Staphylococcus aureus SAUSA300_0179, Formate dehydrogenase

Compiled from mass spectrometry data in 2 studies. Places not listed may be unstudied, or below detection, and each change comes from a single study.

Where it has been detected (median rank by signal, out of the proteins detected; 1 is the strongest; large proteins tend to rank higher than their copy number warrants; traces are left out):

* cultured cells [#950 of 1700 (2 studies, 790 to 1100)]

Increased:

* Staphylococcus aureus USA300 LAC wild-type cells grown in TSB | 500 µM 2,2-dipyridyl (6 h) vs untreated | 4.8× (n=3)
* cells of Staphylococcus aureus USA300 LAC grown in TSB | 6 h vs 3 h of growth | 1.6× (n=4)
* secreted proteins from Staphylococcus aureus USA300 LAC cultures grown in TSB | 16 h vs 3 h of growth | 2× (n=4)